PG 40:2

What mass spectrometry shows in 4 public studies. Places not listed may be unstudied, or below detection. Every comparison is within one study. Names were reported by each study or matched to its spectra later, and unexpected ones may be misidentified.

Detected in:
  BT-549 cells (Homo sapiens) [1 study]
  sciatic nerve (Mus musculus) [1 study]
  RAW264.7 cells (Mus musculus) [1 study]
  Neuro2A cells (Mus musculus) [1 study]

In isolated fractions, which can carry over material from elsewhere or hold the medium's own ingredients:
  RAW264.7 cells, dense microsomes (Mus musculus) [1 study]
  RAW264.7 cells, mitochondria (Mus musculus) [1 study]
  RAW264.7 cells, nucleus (Mus musculus) [1 study]
  RAW264.7 cells, plasma membrane (Mus musculus) [1 study]

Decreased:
  ACSL1 siRNA vs non-targeting siRNA, both with vehicle — human BT-549 breast cancer cells — 1.7-fold (n=3)